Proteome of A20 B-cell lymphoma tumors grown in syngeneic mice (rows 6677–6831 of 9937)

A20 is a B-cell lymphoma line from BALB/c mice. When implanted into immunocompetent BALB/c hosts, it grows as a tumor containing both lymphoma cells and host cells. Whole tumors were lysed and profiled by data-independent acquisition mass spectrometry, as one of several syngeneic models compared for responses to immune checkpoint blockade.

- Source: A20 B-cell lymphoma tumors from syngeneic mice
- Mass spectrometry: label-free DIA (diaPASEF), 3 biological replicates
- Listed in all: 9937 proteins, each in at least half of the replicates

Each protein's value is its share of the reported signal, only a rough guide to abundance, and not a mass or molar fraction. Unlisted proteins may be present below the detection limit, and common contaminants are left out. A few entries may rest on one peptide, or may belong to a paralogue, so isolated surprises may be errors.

{"Gene": "Cenpx", "Description": "Centromere protein X", "Abundance (ppm)": 5.9, "Found in": "3/3"}
{"Gene": "Trir", "Description": "Telomerase RNA component interacting RNase", "Abundance (ppm)": 5.9, "Found in": "3/3"}
{"Gene": "Fastkd3", "Description": "FAST kinase domain-containing protein 3, mitochondrial", "Abundance (ppm)": 5.9, "Found in": "3/3"}
{"Gene": "Ccnq", "Description": "Cyclin-Q", "Abundance (ppm)": 5.9, "Found in": "3/3"}
{"Gene": "Kmt2a", "Description": "Histone-lysine N-methyltransferase 2A", "Abundance (ppm)": 5.9, "Found in": "3/3"}
{"Gene": "Nudt1", "Description": "Oxidized purine nucleoside triphosphate hydrolase", "Abundance (ppm)": 5.9, "Found in": "3/3"}
{"Gene": "Ss18", "Description": "Protein SSXT", "Abundance (ppm)": 5.9, "Found in": "3/3"}
{"Gene": "Ctu2", "Description": "Cytoplasmic tRNA 2-thiolation protein 2", "Abundance (ppm)": 5.9, "Found in": "3/3"}
{"Gene": "Urgcp", "Description": "Up-regulator of cell proliferation", "Abundance (ppm)": 5.9, "Found in": "3/3"}
{"Gene": "Pafah2", "Description": "Platelet-activating factor acetylhydrolase 2, cytoplasmic", "Abundance (ppm)": 5.9, "Found in": "3/3"}
{"Gene": "Topors", "Description": "E3 ubiquitin-protein ligase Topors", "Abundance (ppm)": 5.8, "Found in": "3/3"}
{"Gene": "Cacng6", "Description": "Voltage-dependent calcium channel gamma-6 subunit", "Abundance (ppm)": 5.8, "Found in": "3/3"}
{"Gene": "Cr2", "Description": "Complement receptor type 2", "Abundance (ppm)": 5.8, "Found in": "3/3"}
{"Gene": "Trafd1", "Description": "TRAF-type zinc finger domain-containing protein 1", "Abundance (ppm)": 5.8, "Found in": "3/3"}
{"Gene": "Mlkl", "Description": "Mixed lineage kinase domain-like protein", "Abundance (ppm)": 5.8, "Found in": "3/3"}
{"Gene": "Tmem176b", "Description": "Transmembrane protein 176B", "Abundance (ppm)": 5.8, "Found in": "3/3"}
{"Gene": "Mef2d", "Description": "Myocyte-specific enhancer factor 2D", "Abundance (ppm)": 5.8, "Found in": "3/3"}
{"Gene": "Hspb1", "Description": "Heat shock protein beta-1", "Abundance (ppm)": 5.8, "Found in": "3/3"}
{"Gene": "Igf2bp3", "Description": "Insulin-like growth factor 2 mRNA-binding protein 3", "Abundance (ppm)": 5.8, "Found in": "3/3"}
{"Gene": "Ddit3", "Description": "DNA damage-inducible transcript 3 protein", "Abundance (ppm)": 5.8, "Found in": "3/3"}
{"Gene": "Igkv6-17", "Description": "Immunoglobulin kappa chain variable 6-17", "Abundance (ppm)": 5.8, "Found in": "3/3"}
{"Gene": "Myo1a", "Description": "Unconventional myosin-Ia", "Abundance (ppm)": 5.8, "Found in": "2/3"}
{"Gene": "Gpn2", "Description": "GPN-loop GTPase 2", "Abundance (ppm)": 5.8, "Found in": "3/3"}
{"Gene": "Mettl2", "Description": "tRNA N(3)-cytidine methyltransferase METTL2", "Abundance (ppm)": 5.8, "Found in": "3/3"}
{"Gene": "Dab2", "Description": "Disabled homolog 2", "Abundance (ppm)": 5.8, "Found in": "3/3"}
{"Gene": "Dusp3", "Description": "Dual specificity protein phosphatase 3", "Abundance (ppm)": 5.8, "Found in": "3/3"}
{"Gene": "Cblb", "Description": "E3 ubiquitin-protein ligase CBL-B", "Abundance (ppm)": 5.8, "Found in": "3/3"}
{"Gene": "Polr1h", "Description": "DNA-directed RNA polymerase I subunit RPA12", "Abundance (ppm)": 5.8, "Found in": "3/3"}
{"Gene": "Pomp", "Description": "Proteasome maturation protein", "Abundance (ppm)": 5.8, "Found in": "3/3"}
{"Gene": "Dock1", "Description": "Dedicator of cytokinesis protein 1", "Abundance (ppm)": 5.8, "Found in": "3/3"}
{"Gene": "Cisd3", "Description": "CDGSH iron-sulfur domain-containing protein 3, mitochondrial", "Abundance (ppm)": 5.8, "Found in": "3/3"}
{"Gene": "Sfxn5", "Description": "Sideroflexin-5", "Abundance (ppm)": 5.8, "Found in": "3/3"}
{"Gene": "Dcaf11", "Description": "DDB1- and CUL4-associated factor 11", "Abundance (ppm)": 5.8, "Found in": "3/3"}
{"Gene": "Tspan6", "Description": "Tetraspanin-6", "Abundance (ppm)": 5.8, "Found in": "3/3"}
{"Gene": "Cmklr1", "Description": "Chemerin-like receptor 1", "Abundance (ppm)": 5.8, "Found in": "3/3"}
{"Gene": "Fkbp7", "Description": "Peptidyl-prolyl cis-trans isomerase FKBP7", "Abundance (ppm)": 5.8, "Found in": "3/3"}
{"Gene": "Rpusd3", "Description": "Mitochondrial mRNA pseudouridine synthase Rpusd3", "Abundance (ppm)": 5.8, "Found in": "3/3"}
{"Gene": "Homer2", "Description": "Homer protein homolog 2", "Abundance (ppm)": 5.8, "Found in": "3/3"}
{"Gene": "Rarres2", "Description": "Retinoic acid receptor responder protein 2", "Abundance (ppm)": 5.8, "Found in": "3/3"}
{"Gene": "Mif4gd", "Description": "MIF4G domain-containing protein", "Abundance (ppm)": 5.7, "Found in": "3/3"}
{"Gene": "Zbtb45", "Description": "Zinc finger and BTB domain-containing protein 45", "Abundance (ppm)": 5.7, "Found in": "3/3"}
{"Gene": "Tlcd3a", "Description": "TLC domain-containing protein 3A", "Abundance (ppm)": 5.7, "Found in": "3/3"}
{"Gene": "Wls", "Description": "Protein wntless homolog", "Abundance (ppm)": 5.7, "Found in": "3/3"}
{"Gene": "Cmah", "Description": "Cytidine monophosphate-N-acetylneuraminic acid hydroxylase", "Abundance (ppm)": 5.7, "Found in": "3/3"}
{"Gene": "H2-Q10", "Description": "H-2 class I histocompatibility antigen, Q10 alpha chain", "Abundance (ppm)": 5.7, "Found in": "3/3"}
{"Gene": "Gimap5/Gimap3", "Description": "GTPase IMAP family member 5", "Abundance (ppm)": 5.7, "Found in": "3/3"}
{"Gene": "Gp1bb", "Description": "Platelet glycoprotein Ib beta chain", "Abundance (ppm)": 5.7, "Found in": "2/3"}
{"Gene": "Chd6", "Description": "Chromodomain-helicase-DNA-binding protein 6", "Abundance (ppm)": 5.7, "Found in": "3/3"}
{"Gene": "Traf3", "Description": "TNF receptor-associated factor 3", "Abundance (ppm)": 5.7, "Found in": "3/3"}
{"Gene": "Ccbe1", "Description": "Collagen and calcium-binding EGF domain-containing protein 1", "Abundance (ppm)": 5.7, "Found in": "2/3"}
{"Gene": "C8g", "Description": "Complement component C8 gamma chain", "Abundance (ppm)": 5.7, "Found in": "3/3"}
{"Gene": "Tulp3", "Description": "Tubby-related protein 3", "Abundance (ppm)": 5.7, "Found in": "3/3"}
{"Gene": "Tfcp2", "Description": "Alpha-globin transcription factor CP2", "Abundance (ppm)": 5.7, "Found in": "3/3"}
{"Gene": "Rbm12b1", "Description": "RNA-binding protein 12B-A", "Abundance (ppm)": 5.7, "Found in": "3/3"}
{"Gene": "Gna12", "Description": "Guanine nucleotide-binding protein subunit alpha-12", "Abundance (ppm)": 5.7, "Found in": "3/3"}
{"Gene": "Dnajb14", "Description": "DnaJ homolog subfamily B member 14", "Abundance (ppm)": 5.7, "Found in": "3/3"}
{"Gene": "Plcd1", "Description": "1-phosphatidylinositol 4,5-bisphosphate phosphodiesterase delta-1", "Abundance (ppm)": 5.7, "Found in": "3/3"}
{"Gene": "Ecm1", "Description": "Extracellular matrix protein 1", "Abundance (ppm)": 5.7, "Found in": "3/3"}
{"Gene": "Atg4a", "Description": "Cysteine protease ATG4A", "Abundance (ppm)": 5.7, "Found in": "3/3"}
{"Gene": "Reep1", "Description": "Receptor expression-enhancing protein 1", "Abundance (ppm)": 5.7, "Found in": "3/3"}
{"Gene": "Sgk3", "Description": "Serine/threonine-protein kinase Sgk3", "Abundance (ppm)": 5.7, "Found in": "3/3"}
{"Gene": "Adipor1", "Description": "Adiponectin receptor protein 1", "Abundance (ppm)": 5.7, "Found in": "3/3"}
{"Gene": "Spty2d1", "Description": "Protein SPT2 homolog", "Abundance (ppm)": 5.6, "Found in": "3/3"}
{"Gene": "Hemgn", "Description": "Hemogen", "Abundance (ppm)": 5.6, "Found in": "3/3"}
{"Gene": "Stard4", "Description": "StAR-related lipid transfer protein 4", "Abundance (ppm)": 5.6, "Found in": "3/3"}
{"Gene": "Notch2", "Description": "Neurogenic locus notch homolog protein 2", "Abundance (ppm)": 5.6, "Found in": "3/3"}
{"Gene": "Arl6ip4", "Description": "ADP-ribosylation factor-like protein 6-interacting protein 4", "Abundance (ppm)": 5.6, "Found in": "3/3"}
{"Gene": "Kansl2", "Description": "KAT8 regulatory NSL complex subunit 2", "Abundance (ppm)": 5.6, "Found in": "3/3"}
{"Gene": "Rc3h1", "Description": "Roquin-1", "Abundance (ppm)": 5.6, "Found in": "3/3"}
{"Gene": "Nfkbib", "Description": "NF-kappa-B inhibitor beta", "Abundance (ppm)": 5.6, "Found in": "3/3"}
{"Gene": "Q8C708", "Description": "Transmembrane protein C16orf54 homolog", "Abundance (ppm)": 5.6, "Found in": "3/3"}
{"Gene": "Slc35d2", "Description": "Nucleotide sugar transporter SLC35D2", "Abundance (ppm)": 5.6, "Found in": "3/3"}
{"Gene": "Hbb-bh1", "Description": "Hemoglobin subunit beta-H1", "Abundance (ppm)": 5.6, "Found in": "3/3"}
{"Gene": "Nat9", "Description": "Alpha/beta-tubulin-N-acetyltransferase 9", "Abundance (ppm)": 5.6, "Found in": "3/3"}
{"Gene": "Lsm11", "Description": "U7 snRNA-associated Sm-like protein LSm11", "Abundance (ppm)": 5.6, "Found in": "3/3"}
{"Gene": "Prkd1", "Description": "Serine/threonine-protein kinase D1", "Abundance (ppm)": 5.6, "Found in": "3/3"}
{"Gene": "Iqsec1", "Description": "IQ motif and SEC7 domain-containing protein 1", "Abundance (ppm)": 5.6, "Found in": "3/3"}
{"Gene": "Ifnar2", "Description": "Interferon alpha/beta receptor 2", "Abundance (ppm)": 5.6, "Found in": "3/3"}
{"Gene": "Aldh1a1", "Description": "Aldehyde dehydrogenase 1A1", "Abundance (ppm)": 5.6, "Found in": "3/3"}
{"Gene": "Mtfr2", "Description": "Mitochondrial fission regulator 2", "Abundance (ppm)": 5.6, "Found in": "3/3"}
{"Gene": "Apom", "Description": "Apolipoprotein M", "Abundance (ppm)": 5.6, "Found in": "3/3"}
{"Gene": "Hnmt", "Description": "Histamine N-methyltransferase", "Abundance (ppm)": 5.6, "Found in": "3/3"}
{"Gene": "Dus1l", "Description": "tRNA-dihydrouridine(16/17) synthase [NAD(P)(+)]-like", "Abundance (ppm)": 5.6, "Found in": "3/3"}
{"Gene": "Stk11", "Description": "Serine/threonine-protein kinase STK11", "Abundance (ppm)": 5.6, "Found in": "3/3"}
{"Gene": "Casc3", "Description": "Protein CASC3", "Abundance (ppm)": 5.6, "Found in": "3/3"}
{"Gene": "Hspbap1", "Description": "HSPB1-associated protein 1", "Abundance (ppm)": 5.6, "Found in": "3/3"}
{"Gene": "Pik3ca", "Description": "Phosphatidylinositol 4,5-bisphosphate 3-kinase catalytic subunit alpha isoform", "Abundance (ppm)": 5.6, "Found in": "3/3"}
{"Gene": "Alkbh2", "Description": "DNA oxidative demethylase ALKBH2", "Abundance (ppm)": 5.6, "Found in": "3/3"}
{"Gene": "Tnfaip8l2", "Description": "Tumor necrosis factor alpha-induced protein 8-like protein 2", "Abundance (ppm)": 5.6, "Found in": "3/3"}
{"Gene": "Tmem62", "Description": "Transmembrane protein 62", "Abundance (ppm)": 5.6, "Found in": "3/3"}
{"Gene": "Bltp3b", "Description": "Bridge-like lipid transfer protein family member 3B", "Abundance (ppm)": 5.6, "Found in": "3/3"}
{"Gene": "Matcap1", "Description": "Microtubule-associated tyrosine carboxypeptidase 1", "Abundance (ppm)": 5.6, "Found in": "3/3"}
{"Gene": "Cebpzos", "Description": "Protein CEBPZOS", "Abundance (ppm)": 5.6, "Found in": "3/3"}
{"Gene": "Rptor", "Description": "Regulatory-associated protein of mTOR", "Abundance (ppm)": 5.6, "Found in": "3/3"}
{"Gene": "Smpd1", "Description": "Sphingomyelin phosphodiesterase", "Abundance (ppm)": 5.5, "Found in": "3/3"}
{"Gene": "Ankmy2", "Description": "Ankyrin repeat and MYND domain-containing protein 2", "Abundance (ppm)": 5.5, "Found in": "3/3"}
{"Gene": "Pstpip1", "Description": "Proline-serine-threonine phosphatase-interacting protein 1", "Abundance (ppm)": 5.5, "Found in": "3/3"}
{"Gene": "Gzmd", "Description": "Granzyme D", "Abundance (ppm)": 5.5, "Found in": "3/3"}
{"Gene": "Slain2", "Description": "SLAIN motif-containing protein 2", "Abundance (ppm)": 5.5, "Found in": "3/3"}
{"Gene": "Esco1", "Description": "N-acetyltransferase ESCO1", "Abundance (ppm)": 5.5, "Found in": "3/3"}
{"Gene": "Ccdc61", "Description": "Centrosomal protein CCDC61", "Abundance (ppm)": 5.5, "Found in": "3/3"}
{"Gene": "Atf7", "Description": "Cyclic AMP-dependent transcription factor ATF-7", "Abundance (ppm)": 5.5, "Found in": "3/3"}
{"Gene": "Pgghg", "Description": "Protein-glucosylgalactosylhydroxylysine glucosidase", "Abundance (ppm)": 5.5, "Found in": "3/3"}
{"Gene": "Gskip", "Description": "GSK3B-interacting protein", "Abundance (ppm)": 5.5, "Found in": "3/3"}
{"Gene": "Uba52", "Description": "Ubiquitin-ribosomal protein eL40 fusion protein", "Abundance (ppm)": 5.5, "Found in": "3/3"}
{"Gene": "Phka1", "Description": "Phosphorylase b kinase regulatory subunit alpha, skeletal muscle isoform", "Abundance (ppm)": 5.5, "Found in": "3/3"}
{"Gene": "Il17ra", "Description": "Interleukin-17 receptor A", "Abundance (ppm)": 5.5, "Found in": "3/3"}
{"Gene": "Ptprm", "Description": "Receptor-type tyrosine-protein phosphatase mu", "Abundance (ppm)": 5.5, "Found in": "3/3"}
{"Gene": "Arhgap12", "Description": "Rho GTPase-activating protein 12", "Abundance (ppm)": 5.5, "Found in": "3/3"}
{"Gene": "Klhl11", "Description": "Kelch-like protein 11", "Abundance (ppm)": 5.5, "Found in": "3/3"}
{"Gene": "Calcrl", "Description": "Calcitonin gene-related peptide type 1 receptor", "Abundance (ppm)": 5.5, "Found in": "3/3"}
{"Gene": "Znf428", "Description": "Zinc finger protein 428", "Abundance (ppm)": 5.5, "Found in": "3/3"}
{"Gene": "Cpd", "Description": "Carboxypeptidase D", "Abundance (ppm)": 5.5, "Found in": "3/3"}
{"Gene": "Dnajb4", "Description": "DnaJ homolog subfamily B member 4", "Abundance (ppm)": 5.5, "Found in": "3/3"}
{"Gene": "Ankrd10", "Description": "Ankyrin repeat domain-containing protein 10", "Abundance (ppm)": 5.5, "Found in": "3/3"}
{"Gene": "Slc25a35", "Description": "Solute carrier family 25 member 35", "Abundance (ppm)": 5.5, "Found in": "3/3"}
{"Gene": "Sorbs3", "Description": "Vinexin", "Abundance (ppm)": 5.5, "Found in": "3/3"}
{"Gene": "Nhsl1", "Description": "NHS-like protein 1", "Abundance (ppm)": 5.5, "Found in": "2/3"}
{"Gene": "Ccl8", "Description": "C-C motif chemokine 8", "Abundance (ppm)": 5.5, "Found in": "3/3"}
{"Gene": "Lrif1", "Description": "Ligand-dependent nuclear receptor-interacting factor 1", "Abundance (ppm)": 5.5, "Found in": "3/3"}
{"Gene": "Hdac8", "Description": "Histone deacetylase 8", "Abundance (ppm)": 5.5, "Found in": "3/3"}
{"Gene": "Mad2l2", "Description": "Mitotic spindle assembly checkpoint protein MAD2B", "Abundance (ppm)": 5.5, "Found in": "3/3"}
{"Gene": "Tgfbr2", "Description": "TGF-beta receptor type-2", "Abundance (ppm)": 5.5, "Found in": "3/3"}
{"Gene": "Dlg2", "Description": "Disks large homolog 2", "Abundance (ppm)": 5.4, "Found in": "3/3"}
{"Gene": "Saa4", "Description": "Serum amyloid A-4 protein", "Abundance (ppm)": 5.4, "Found in": "3/3"}
{"Gene": "Dipk2a", "Description": "Divergent protein kinase domain 2A", "Abundance (ppm)": 5.4, "Found in": "3/3"}
{"Gene": "Fbn2", "Description": "Fibrillin-2", "Abundance (ppm)": 5.4, "Found in": "3/3"}
{"Gene": "Cebpg", "Description": "CCAAT/enhancer-binding protein gamma", "Abundance (ppm)": 5.4, "Found in": "3/3"}
{"Gene": "Apobr", "Description": "Apolipoprotein B receptor", "Abundance (ppm)": 5.4, "Found in": "3/3"}
{"Gene": "Col5a2", "Description": "Collagen alpha-2(V) chain", "Abundance (ppm)": 5.4, "Found in": "3/3"}
{"Gene": "Kmo", "Description": "Kynurenine 3-monooxygenase", "Abundance (ppm)": 5.4, "Found in": "3/3"}
{"Gene": "Cpne2", "Description": "Copine-2", "Abundance (ppm)": 5.4, "Found in": "3/3"}
{"Gene": "Mkrn2", "Description": "E3 ubiquitin-protein ligase makorin-2", "Abundance (ppm)": 5.4, "Found in": "3/3"}
{"Gene": "Fhit", "Description": "Bis(5'-adenosyl)-triphosphatase", "Abundance (ppm)": 5.4, "Found in": "3/3"}
{"Gene": "Tmem67", "Description": "Meckelin", "Abundance (ppm)": 5.4, "Found in": "3/3"}
{"Gene": "Fyco1", "Description": "FYVE and coiled-coil domain-containing protein 1", "Abundance (ppm)": 5.4, "Found in": "3/3"}
{"Gene": "Plaur", "Description": "Urokinase plasminogen activator surface receptor", "Abundance (ppm)": 5.4, "Found in": "3/3"}
{"Gene": "Plod2", "Description": "Procollagen-lysine,2-oxoglutarate 5-dioxygenase 2", "Abundance (ppm)": 5.4, "Found in": "3/3"}
{"Gene": "Hpdl", "Description": "4-hydroxyphenylpyruvate dioxygenase-like protein", "Abundance (ppm)": 5.4, "Found in": "3/3"}
{"Gene": "Rusc1", "Description": "AP-4 complex accessory subunit RUSC1", "Abundance (ppm)": 5.4, "Found in": "3/3"}
{"Gene": "Pkmyt1", "Description": "Membrane-associated tyrosine- and threonine-specific cdc2-inhibitory kinase", "Abundance (ppm)": 5.4, "Found in": "3/3"}
{"Gene": "Dmtn", "Description": "Dematin", "Abundance (ppm)": 5.4, "Found in": "3/3"}
{"Gene": "Coro2b", "Description": "Coronin-2B", "Abundance (ppm)": 5.4, "Found in": "3/3"}
{"Gene": "Paxip1", "Description": "PAX-interacting protein 1", "Abundance (ppm)": 5.4, "Found in": "3/3"}
{"Gene": "Plscr1", "Description": "Phospholipid scramblase 1", "Abundance (ppm)": 5.4, "Found in": "3/3"}
{"Gene": "Zcchc7", "Description": "Zinc finger CCHC domain-containing protein 7", "Abundance (ppm)": 5.4, "Found in": "3/3"}
{"Gene": "Cdk19", "Description": "Cyclin-dependent kinase 19", "Abundance (ppm)": 5.4, "Found in": "3/3"}
{"Gene": "Nfkbie", "Description": "NF-kappa-B inhibitor epsilon", "Abundance (ppm)": 5.4, "Found in": "3/3"}
{"Gene": "Hlcs", "Description": "Biotin--protein ligase", "Abundance (ppm)": 5.4, "Found in": "3/3"}
{"Gene": "Fgd6", "Description": "FYVE, RhoGEF and PH domain-containing protein 6", "Abundance (ppm)": 5.4, "Found in": "3/3"}
{"Gene": "Leng1", "Description": "Leukocyte receptor cluster member 1 homolog", "Abundance (ppm)": 5.4, "Found in": "3/3"}
{"Gene": "Elovl1", "Description": "Very long chain fatty acid elongase 1", "Abundance (ppm)": 5.4, "Found in": "3/3"}
{"Gene": "Sumf1", "Description": "Formylglycine-generating enzyme", "Abundance (ppm)": 5.4, "Found in": "3/3"}
{"Gene": "Slc29a2", "Description": "Equilibrative nucleoside transporter 2", "Abundance (ppm)": 5.4, "Found in": "3/3"}
{"Gene": "Hmgcr", "Description": "3-hydroxy-3-methylglutaryl-coenzyme A reductase", "Abundance (ppm)": 5.4, "Found in": "3/3"}